== Amuc_1079 (L-aspartate oxidase), Akkermansia muciniphila [B2UR20] ==

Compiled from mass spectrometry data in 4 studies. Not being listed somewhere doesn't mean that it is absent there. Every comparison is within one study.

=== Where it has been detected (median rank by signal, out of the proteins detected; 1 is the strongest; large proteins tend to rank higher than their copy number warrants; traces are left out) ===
* cultured cells: rank 510 of 1100 (2 studies, 360 to 660)
* feces (Mus musculus with Bacteroides caecimuris with Akkermansia muciniphila): rank 2300 of 3900 (1 study)

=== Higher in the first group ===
* added Akkermansia muciniphila vs Bacteroides caecimuris alone, in control mice [feces of gnotobiotic mice colonized with Bacteroides caecimuris]: quantified only in wild type, +Akkermansia (n=6)

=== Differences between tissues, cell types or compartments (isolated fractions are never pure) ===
* extracellular vesicles vs EV-free supernatant [secreted fractions of Akkermansia muciniphila culture medium]: 4.7x lower (n=3)